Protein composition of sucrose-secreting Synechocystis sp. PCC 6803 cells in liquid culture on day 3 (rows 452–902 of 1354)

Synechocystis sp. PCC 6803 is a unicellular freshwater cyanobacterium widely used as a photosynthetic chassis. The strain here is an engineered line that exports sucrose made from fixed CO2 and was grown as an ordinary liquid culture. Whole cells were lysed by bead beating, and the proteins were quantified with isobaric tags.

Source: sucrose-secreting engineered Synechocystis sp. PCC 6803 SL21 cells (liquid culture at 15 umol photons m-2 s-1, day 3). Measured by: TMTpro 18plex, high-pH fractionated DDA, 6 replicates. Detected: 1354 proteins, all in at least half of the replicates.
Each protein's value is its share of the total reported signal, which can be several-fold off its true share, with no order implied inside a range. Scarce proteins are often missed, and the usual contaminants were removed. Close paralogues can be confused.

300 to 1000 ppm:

| gene | name |
| --- | --- |
| dapA | 4-hydroxy-tetrahydrodipicolinate synthase |
| hisA | 1-(5-phosphoribosyl)-5-[(5-phosphoribosylamino)methylideneamino] imidazole-4-carboxamide isomerase |
| sll0381 | Sll0381 protein |
| sll1837 | Sll1837 protein |
| slr0841 | Slr0841 protein |
| ssl0294 | UPF0426 protein ssl0294 |
| ssl1972 | UPF0367 protein ssl1972 |
| ureB | Urease subunit beta |
| ycf3 | Photosystem I assembly protein Ycf3 |

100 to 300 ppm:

| symbol | name |
| --- | --- |
| acsA | Acetyl-coenzyme A synthetase |
| acsF1 | Magnesium-protoporphyrin IX monomethyl ester [oxidative] cyclase 1 |
| adhA | Aldehyde reductase AdhA |
| adk2 | Adenylate kinase 2 |
| amiA | N-acetylmuramoyl-L-alanine amidase |
| argC | N-acetyl-gamma-glutamyl-phosphate reductase |
| argF | Ornithine carbamoyltransferase |
| arsC | Glutaredoxin arsenate reductase |
| arsI2 | Arsenate reductase ArsI2 |
| aspC | Aspartate aminotransferase |
| bchB | Protochlorophillide reductase 57 kD subunit |
| ccmO | Carboxysome assembly protein CcmO |
| chlD | Magnesium-chelatase subunit ChlD |
| chlM | Magnesium-protoporphyrin O-methyltransferase |
| cmpA | Bicarbonate-binding protein CmpA |
| cobW | CobW protein |
| comB | Probable 2-phosphosulfolactate phosphatase |
| cpcS2 | Chromophore lyase CpcS/CpeS 2 |
| cpcT | Chromophore lyase CpcT/CpeT |
| crhR | RNA helicase CrhR |
| crtQ | Zeta-carotene desaturase |
| ctaC | Cytochrome c oxidase subunit 2 |
| cysK | Cysteine synthase |
| dctP | C4-dicarboxylase binding protein |
| def | Peptide deformylase |
| dfa1 | Diflavin flavoprotein A 1 |
| dfa3 | Putative diflavin flavoprotein A 3 |
| divK | Cell division response regulator DivK |
| dnaJ1 | Chaperone protein DnaJ 1 |
| dnaK1 | Chaperone protein dnaK1 |
| dxr | 1-deoxy-D-xylulose 5-phosphate reductoisomerase |
| dxs | 1-deoxy-D-xylulose-5-phosphate synthase |
| epsB | Exopolysaccharide export protein |
| erg6 | Delta(24)-sterol C-methyltransferase |
| fabG | 3-oxoacyl-[acyl-carrier-protein] reductase |
| flpA | Protein FLAP1 homolog A |
| folB | Probable dihydroneopterin aldolase |
| folE | GTP cyclohydrolase 1 |
| frdA | succinate dehydrogenase |
| frmA | S-(hydroxymethyl)glutathione dehydrogenase |
| ftrC | Ferredoxin-thioredoxin reductase, catalytic chain |
| ftrV | Ferredoxin-thioredoxin reductase, variable chain |
| ftsH1 | ATP-dependent zinc metalloprotease FtsH 1 |
| gabD | Probable succinate-semialdehyde dehydrogenase [NADP(+)] |
| gad | Glutamate decarboxylase |
| gcvT | Aminomethyltransferase |
| gdhA | NADP-specific glutamate dehydrogenase |
| ggtB | Osmoprotective compounds-binding protein GgtB |
| glcD | Glycolate oxidase subunit GlcD |
| glgA2 | Probable glycogen synthase 2 |
| glgB | 1,4-alpha-glucan branching enzyme GlgB |
| glgX | Glycogen operon protein GlgX |
| glk | Glucokinase |
| glmS | Glutamine--fructose-6-phosphate aminotransferase [isomerizing] |
| glmU | Bifunctional protein GlmU |
| gloA | Probable lactoylglutathione lyase |
| gltA | Citrate synthase |
| gltX | Glutamate--tRNA ligase |
| glyQ | Glycine--tRNA ligase alpha subunit |
| gpsA | Glycerol-3-phosphate dehydrogenase [NAD(P)+] |
| gspD | General secretion pathway protein D |
| gst | Glutathione S-transferase |
| gumB | GumB protein |
| gyrA | DNA gyrase subunit A |
| hdrB | Heterodisulfide reductase subunit B |
| hemA | Glutamyl-tRNA reductase |
| hisC | Histidinol-phosphate aminotransferase |
| hisD | Histidinol dehydrogenase |
| hisH | Imidazole glycerol phosphate synthase subunit HisH |
| hisZ | ATP phosphoribosyltransferase regulatory subunit |
| hoxH | Hydrogenase large subunit |
| hoxU | Hydrogenase subunit |
| hoxY | Hydrogenase small subunit |
| hpcE | 5-oxo-1,2,5-tricarboxilic-3-penten acid decarboxilase/isomer |
| ileS | Isoleucine--tRNA ligase |
| infA | Translation initiation factor IF-1 |
| kdpB | Potassium-transporting ATPase ATP-binding subunit |
| leuA | 2-isopropylmalate synthase |
| leuD | 3-isopropylmalate dehydratase small subunit |
| lysA | Diaminopimelate decarboxylase |
| malQ | 4-alpha-glucanotransferase |
| mcpA | Methyl-accepting chemotaxis protein |
| me | Malic enzyme |
| menB | 1,4-dihydroxy-2-naphthoyl-CoA synthase |
| metG | Methionine--tRNA ligase |
| metK | S-adenosylmethionine synthase |
| moxR | MoxR protein |
| mrp | Iron-sulfur cluster carrier protein |
| msrA1 | Peptide methionine sulfoxide reductase MsrA 1 |
| mtnA | Methylthioribose-1-phosphate isomerase |
| mtnP | S-methyl-5'-thioadenosine phosphorylase |
| murD | UDP-N-acetylmuramoylalanine--D-glutamate ligase |
| murE | UDP-N-acetylmuramoyl-L-alanyl-D-glutamate--2,6-diaminopimelate ligase |
| murF | UDP-N-acetylmuramoyl-tripeptide--D-alanyl-D-alanine ligase |
| ndbB | Demethylphylloquinone reductase NdbB |
| ndh | NADH dehydrogenase |
| ndhJ | NAD(P)H-quinone oxidoreductase subunit J |
| nrtA | Nitrate/nitrite binding protein NrtA |
| nrtC | Nitrate import ATP-binding protein NrtC |
| pcyA | Phycocyanobilin:ferredoxin oxidoreductase |
| pdhA | Pyruvate dehydrogenase E1 component subunit alpha |
| petB | Cytochrome b6 |
| pgl | 6-phosphogluconolactonase |
| phaP | Phasin PhaP |
| pheS | Phenylalanine--tRNA ligase alpha subunit |
| pilJ | PilJ protein |
| pilM | Membrane protein |
| plsX | Phosphate acyltransferase |
| prlC | oligopeptidase A |
| proC | Pyrroline-5-carboxylate reductase |
| psbY | Photosystem II reaction center protein Y |
| pstS | Phosphate-binding protein |
| purC | Phosphoribosylaminoimidazole-succinocarboxamide synthase |
| purK | N5-carboxyaminoimidazole ribonucleotide synthase |
| purL | Phosphoribosylformylglycinamidine synthase subunit PurL |
| purQ | Phosphoribosylformylglycinamidine synthase subunit PurQ |
| pyk1 | Pyruvate kinase 1 |
| pyrD | Dihydroorotate dehydrogenase (quinone) |
| rbfA | Ribosome-binding factor A |
| recR | Recombination protein RecR |
| rfbA | Glucose-1-phosphate thymidylyltransferase |
| rfbB | UDP-glucuronate decarboxylase |
| ribH | 6,7-dimethyl-8-ribityllumazine synthase |
| rimO | Ribosomal protein uS12 methylthiotransferase RimO |
| rne | Ribonuclease E |
| rnj | Ribonuclease J |
| rplS | Large ribosomal subunit protein bL19 |
| rpmA | Large ribosomal subunit protein bL27 |
| rpmE | Large ribosomal subunit protein bL31 |
| rpmG | Large ribosomal subunit protein bL33 |
| rpmI | Large ribosomal subunit protein bL35 |
| rpsF | Small ribosomal subunit protein bS6 |
| rpsK | Small ribosomal subunit protein uS11 |
| rpsO | Small ribosomal subunit protein uS15 |
| rub | Rubredoxin |
| secD | Protein translocase subunit SecD |
| sigA | RNA polymerase sigma factor SigA |
| sll0048 | Sll0048 protein |
| sll0064 | Sll0064 protein |
| sll0086 | Putative arsenical pump-driving ATPase |
| sll0096 | Sll0096 protein |
| sll0108 | Putative ammonium transporter sll0108 |
| sll0148 | Sll0148 protein |
| sll0157 | Sll0157 protein |
| sll0167 | Sll0167 protein |
| sll0172 | Sll0172 protein |
| sll0173 | Virginiamycin B lyase |
| sll0272 | Sll0272 protein |
| sll0314 | Sll0314 protein |
| sll0361 | Sll0361 protein |
| sll0426 | Sll0426 protein |
| sll0443 | Sll0443 protein |
| sll0470 | Sll0470 protein |
| sll0518 | Sll0518 protein |
| sll0553 | Sll0553 protein |
| sll0563 | Sll0563 protein |
| sll0606 | Sll0606 protein |
| sll0623 | Sll0623 protein |
| sll0645 | Sll0645 protein |
| sll0735 | Sll0735 protein |
| sll0755 | Putative peroxiredoxin sll0755 |
| sll0781 | Sll0781 protein |
| sll0827 | Sll0827 protein |
| sll0828 | Putative amidase |
| sll0830 | Elongation factor G-like protein |
| sll0858 | Sll0858 protein |
| sll0872 | Sll0872 protein |
| sll0997 | Probable thylakoid lumen protein sll0997 |
| sll1033 | Sll1033 protein |
| sll1089 | Sll1089 protein |
| sll1292 | CheY subfamily |
| sll1380 | Sll1380 protein |
| sll1481 | Sll1481 protein |
| sll1549 | Sll1549 protein |
| sll1568 | Fibrillin |
| sll1618 | Sll1618 protein |
| sll1628 | Sll1628 protein |
| sll1652 | Sll1652 protein |
| sll1699 | Extracellular solute-binding protein |
| sll1734 | Sll1734 protein |
| sll1783 | Uncharacterized protein sll1783 |
| sll1866 | L-threonylcarbamoyladenylate synthase |
| sll1891 | Sll1891 protein |
| sll1961 | Sll1961 protein |
| sll1979 | Sll1979 protein |
| sll5033 | Sll5033 protein |
| sll5080 | Non-heme chloroperoxidase |
| sll5128 | Uncharacterized protein |
| slr0006 | L-threonylcarbamoyladenylate synthase |
| slr0049 | Carboxyaminopropylagmatine dehydrogenase |
| slr0075 | Probable ATP-dependent transporter slr0075 |
| slr0111 | Slr0111 protein |
| slr0147 | Slr0147 protein |
| slr0149 | Slr0149 protein |
| slr0192 | Slr0192 protein |
| slr0315 | Slr0315 protein |
| slr0369 | Cation or drug efflux system protein |
| slr0398 | Slr0398 protein |
| slr0416 | Slr0416 protein |
| slr0420 | Slr0420 protein |
| slr0431 | Slr0431 protein |
| slr0440 | Slr0440 protein |
| slr0442 | Slr0442 protein |
| slr0516 | Uncharacterized protein slr0516 |
| slr0575 | Thylakoid membrane protein slr0575 |
| slr0605 | Slr0605 protein |
| slr0609 | 47 kD protein |
| slr0624 | UDP-N-acetylglucosamine 2-epimerase (non-hydrolyzing) |
| slr0645 | Slr0645 protein |
| slr0651 | Slr0651 protein |
| slr0670 | Slr0670 protein |
| slr0816 | Slr0816 protein |
| slr0863 | Metalloprotease slr0863 |
| slr0869 | Slr0869 protein |
| slr0947 | Probable transcriptional regulator ycf27 |
| slr0967 | Slr0967 protein |
| slr1034 | Thylakoid-associated single-stranded DNA-binding protein slr1034 |
| slr1042 | CheY subfamily |
| slr1103 | Slr1103 protein |
| slr1150 | Slr1150 protein |
| slr1160 | Slr1160 protein |
| slr1183 | Slr1183 protein |
| slr1194 | Slr1194 protein |
| slr1203 | Slr1203 protein |
| slr1207 | Slr1207 protein |
| slr1259 | Slr1259 protein |
| slr1261 | Uncharacterized protein slr1261 |
| slr1276 | Slr1276 protein |
| slr1299 | UDP-glucose 6-dehydrogenase |
| slr1334 | Slr1334 protein |
| slr1338 | Slr1338 protein |
| slr1342 | Slr1342 protein |
| slr1362 | Slr1362 protein |
| slr1385 | Slr1385 protein |
| slr1391 | Slr1391 protein |
| slr1409 | WD repeat-containing protein slr1409 |
| slr1437 | Slr1437 protein |
| slr1485 | Slr1485 protein |
| slr1501 | Slr1501 protein |
| slr1506 | Slr1506 protein |
| slr1512 | Slr1512 protein |
| slr1533 | Slr1533 protein |
| slr1537 | Slr1537 protein |
| slr1544 | Slr1544 protein |
| slr1557 | Slr1557 protein |
| slr1562 | Probable glutaredoxin slr1562 |
| slr1608 | Uncharacterized protein slr1608 |
| slr1628 | Slr1628 protein |
| slr1668 | Slr1668 protein |
| slr1694 | Activator of photopigment and puc expression |
| slr1704 | Slr1704 protein |
| slr1732 | Slr1732 protein |
| slr1739 | Photosystem II reaction center Psb28 protein |
| slr1800 | Slr1800 protein |
| slr1826 | Slr1826 protein |
| slr1853 | Slr1853 protein |
| slr1854 | Slr1854 protein |
| slr1855 | Slr1855 protein |
| slr1909 | NarL subfamily |
| slr1915 | Slr1915 protein |
| slr1926 | Slr1926 protein |
| slr1958 | Slr1958 protein |
| slr1982 | CheY subfamily |
| slr2000 | Slr2000 protein |
| slr2005 | Slr2005 protein |
| slr2025 | Slr2025 protein |
| slr2071 | Slr2071 protein |
| slr2084 | Slr2084 protein |
| slr2101 | Slr2101 protein |
| slr5051 | Phosphomannomutase |
| slr5119 | Slr5119 protein |
| slr5126 | Uncharacterized protein |
| speB1 | N(1)-aminopropylagmatine ureohydrolase |
| srrA | SrrA |
| ssb | Single-stranded DNA-binding protein 1 |
| ssl0461 | Uncharacterized protein ssl0461 |
| ssl1707 | Ssl1707 protein |
| ssl1918 | Ssl1918 protein |
| ssl2009 | Thylakoid membrane protein ssl2009 |
| ssl2148 | Ssl2148 protein |
| ssl2296 | Putative pterin-4-alpha-carbinolamine dehydratase |
| ssl2667 | NifU protein |
| ssl2874 | Putative regulatory protein ssl2874 |
| ssl3549 | Ssl3549 protein |
| ssl5095 | Antitoxin |
| ssr1114 | Ssr1114 protein |
| ssr1600 | Ssr1600 protein |
| ssr1951 | Ssr1951 protein |
| ssr3402 | Uncharacterized protein ssr3402 |
| thrC | Threonine synthase |
| thrS | Threonine--tRNA ligase |
| trpB | Tryptophan synthase beta chain |
| trpC | Indole-3-glycerol phosphate synthase |
| trpD | Anthranilate phosphoribosyltransferase |
| trpS | Tryptophan--tRNA ligase |
| txlA | Thiol:disulfide interchange protein TxlA homolog |
| tyrS | Tyrosine--tRNA ligase |
| ureA | Urease subunit gamma |
| ureG | Urease accessory protein UreG |
| ycf35 | Ycf35 |
| ymxG | Processing protease |

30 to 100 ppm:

| gene name | description |
| --- | --- |
| argD | Acetylornithine aminotransferase |
| argH | Argininosuccinate lyase |
| aroB | 3-dehydroquinate synthase |
| asnS | Asparagine--tRNA ligase |
| bioU | (S)-8-amino-7-oxononanoate synthase BioU |
| btpA | Photosystem I biogenesis protein BtpA |
| ccmL | Carboxysome shell vertex protein CcmL |
| cpcF | Phycocyanin alpha phycocyanobilin lyase CpcF |
| cysS | Cysteine--tRNA ligase |
| ddl | D-alanine--D-alanine ligase |
| deoC | Deoxyribose-phosphate aldolase |
| der | GTPase Der |
| dnaK3 | Chaperone protein dnaK3 |
| dtd3 | D-aminoacyl-tRNA deacylase |
| frp | Fluorescence recovery protein |
| ggtA | Osmoprotective compounds uptake ATP-binding protein GgtA |
| glgA1 | Glycogen synthase 1 |
| hhoB | Putative serine protease HhoB |
| hisS | Histidine--tRNA ligase |
| hliD | High light-inducible protein HliD |
| ilvA | L-threonine dehydratase |
| ilvG | Acetolactate synthase |
| isiB | Flavodoxin |
| ispF | 2-C-methyl-D-erythritol 2,4-cyclodiphosphate synthase |
| ispH | 4-hydroxy-3-methylbut-2-enyl diphosphate reductase |
| kaiB3 | Circadian clock protein KaiB3 |
| kdpC | Potassium-transporting ATPase KdpC subunit |
| leuB | 3-isopropylmalate dehydrogenase |
| lpxA | Acyl-[acyl-carrier-protein]--UDP-N-acetylglucosamine O-acyltransferase |
| mdh | Malate dehydrogenase |
| mgtE | Magnesium transporter MgtE |
| mscL | Large-conductance mechanosensitive channel |
| narB | Nitrate reductase |
| ndhF | NAD(P)H-quinone oxidoreductase chain 5 |
| ndhN | NAD(P)H-quinone oxidoreductase subunit N |
| nhaS1 | Low-affinity Na(+)/H(+) antiporter NhaS1 |
| nhaS3 | High-affinity Na(+)/H(+) antiporter NhaS3 |
| nhaS5 | Na(+)/H(+) antiporter NhaS5 |
| nrtD | Nitrate transport protein NrtD |
| pds | Phytoene dehydrogenase |
| pdxH | Pyridoxine/pyridoxamine 5'-phosphate oxidase |
| pilT | Twitching motility protein |
| pma1 | Cation-transporting ATPase pma1 |
| pntA | proton-translocating NAD(P)(+) transhydrogenase |
| prfC | Peptide chain release factor 3 |
| purT | Formate-dependent phosphoribosylglycinamide formyltransferase |
| pyrF | Orotidine 5'-phosphate decarboxylase |
| pyrG | CTP synthase |
| pyrH | Uridylate kinase |
| pyrR | Bifunctional protein PyrR |
| rbcR | Rubisco operon transcriptional regulator |
| rpaA | DNA-binding dual master transcriptional regulator RpaA |
| sll0005 | Uncharacterized protein sll0005 |
| sll0162 | Sll0162 protein |
| sll0209 | Long-chain acyl-[acyl-carrier-protein] reductase |
| sll0236 | Sll0236 protein |
| sll0446 | Sll0446 protein |
| sll0497 | Sll0497 protein |
| sll0601 | Deaminated glutathione amidase |
| sll0740 | Sll0740 protein |
| sll0860 | Sll0860 protein |
| sll0886 | Sll0886 protein |
| sll0931 | Sll0931 protein |
| sll0936 | Uncharacterized protein sll0936 |
| sll0995 | Sll0995 protein |
| sll1017 | Putative ammonium transporter sll1017 |
| sll1118 | UPF0145 protein sll118 |
| sll1142 | Sll1142 protein |
| sll1329 | Monophosphatase |
| sll1338 | Sll1338 protein |
| sll1384 | Sll1384 protein |
| sll1456 | Sll1456 protein |
| sll1507 | Sll1507 protein |
| sll1542 | Sll1542 protein |
| sll1620 | Sll1620 protein |
| sll1884 | Sll1884 protein |
| sll1949 | Sll1949 protein |
| sll6093 | ParA family chromosome partitioning protein |
| slr0007 | Slr0007 protein |
| slr0208 | peptidylprolyl isomerase |
| slr0334 | Slr0334 protein |
| slr0535 | Serine proteinase |
| slr0602 | Slr0602 protein |
| slr0650 | Slr0650 protein |
| slr0677 | Putative biopolymer transport protein ExbB-like 2 |
| slr0698 | Slr0698 protein |
| slr0719 | Slr0719 protein |
| slr0825 | Slr0825 protein |
| slr0942 | Aldo/keto reductase slr0942 |
| slr0971 | Slr0971 protein |
| slr0990 | Slr0990 protein |
| slr1098 | Slr1098 protein |
| slr1127 | Slr1127 protein |
| slr1173 | Slr1173 protein |
| slr1178 | Slr1178 protein |
| slr1208 | Short-chain alcohol dehydrogenase family |
| slr1260 | Slr1260 protein |
| slr1263 | Slr1263 protein |
| slr1275 | Slr1275 protein |
| slr1353 | Uncharacterized protein slr1353 |
| slr1407 | Slr1407 protein |
| slr1417 | Uncharacterized protein slr1417 |
| slr1470 | Slr1470 protein |
| slr1565 | Uncharacterized protein slr1565 |
| slr1576 | Slr1576 protein |
| slr1609 | Long-chain-fatty-acid CoA ligase |
| slr1612 | Slr1612 protein |
| slr1670 | Slr1670 protein |
| slr1686 | Slr1686 protein |
| slr1702 | Slr1702 protein |
| slr1724 | Slr1724 protein |
| slr1764 | Uncharacterized protein slr1764 |
| slr1821 | Putative zinc metalloprotease slr1821 |
| slr1837 | OmpR subfamily |
| slr1908 | Slr1908 protein |
| slr1924 | D-alanyl-D-alanine carboxypeptidase |
| slr1940 | Slr1940 protein |
| slr2105 | Slr2105 protein |
| slr2123 | D-isomer specific 2-hydroxyacid dehydrogenase family |
| slr2131 | Cation or drug efflux system protein |
| slr6042 | Slr6042 protein |
| slr6110 | Slr6110 protein |
| slt | Soluble lytic transglycosylase |
| ssl0410 | Ssl0410 protein |
| ssl0564 | Response regulator like protein |
| ssl0832 | Ssl0832 protein |
| ssl1533 | Ssl1533 protein |
| ssl2717 | Ssl2717 protein |
| ssl3451 | Ssl3451 protein |
| ssl7004 | Ssl7004 protein |
| ssl7038 | Ssl7038 protein |
| ssr0692 | Ssr0692 protein |
| ssr1698 | Ssr1698 protein |
| ssr1853 | Ssr1853 protein |
| ssr2317 | Ssr2317 protein |
| ssr3341 | Ssr3341 protein |
| ssr3532 | Ssr3532 protein |
| stpA | Glucosylglycerol-phosphate phosphatase |
| tatA | Sec-independent protein translocase protein TatA |
| ycf34 | Ycf34 gene product |
| zntC | Periplasmic binding protein component of an ABC type zinc uptake transporter |